**LPI 22:5**

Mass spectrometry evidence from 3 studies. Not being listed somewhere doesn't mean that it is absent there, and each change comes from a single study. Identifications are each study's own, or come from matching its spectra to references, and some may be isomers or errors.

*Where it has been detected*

• heart (Mus musculus); 1 study
• liver (Mus musculus); 1 study
• Neuro2A cells (Mus musculus); 1 study

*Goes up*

• liver of 8-10 week old male C57BL/6J mice | Fads2 knockout vs wild type | 2.7x (n=3)